**Polar metabolites of the mouse placenta at embryonic day 10.5, positive-ion HILIC LC-MS**

Placentas were collected at embryonic day 10.5 from wild-type dams with normal blood glucose. Each dam had been fasted overnight and then infused intravenously with 13C-labelled glucose for three hours under isoflurane. The placenta is the exchange organ between mother and fetus, and it contains both maternal and fetal tissue and blood. Extracts were analysed by HILIC chromatography with positive-ion mass spectrometry.

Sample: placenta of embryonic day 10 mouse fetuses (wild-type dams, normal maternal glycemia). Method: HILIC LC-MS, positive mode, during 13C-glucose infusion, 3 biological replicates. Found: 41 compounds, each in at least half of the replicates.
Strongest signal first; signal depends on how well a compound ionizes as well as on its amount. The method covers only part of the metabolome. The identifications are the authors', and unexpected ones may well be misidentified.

1. Carnitine
2. Betaine
3. Creatine
4. CAR 2:0
5. Phosphocholine
6. Proline
7. Glycerophosphocholine
8. Choline
9. Lysine
10. Leucine or Isoleucine
11. gamma-Butyrobetaine
12. Arginine
13. Phenylalanine
14. Nicotinamide
15. Threonine
16. Alanine
17. CAR 3:0
18. Methionine
19. Aspartic acid
20. S-Adenosylmethionine
21. 5'-Methylthioadenosine
22. NAD+
23. Creatinine
24. Ornithine
25. Asparagine
26. N6,N6,N6-Trimethyllysine
27. Methionine sulfoxide
28. Adenosine
29. Kynurenine
30. CDP-choline
31. Citrulline
32. Serine
33. Glycine
34. Sarcosine
35. Cystathionine
36. NADP+
37. Melatonin
38. 3-Hydroxy-trimethyllysine
39. Kynurenic acid
40. Riboflavin
41. AIR

Carnitine and betaine are the most intense signals, followed by creatine, acetylcarnitine and phosphocholine. Betaine acts as a methyl donor and an osmolyte, and the placenta is known to accumulate it.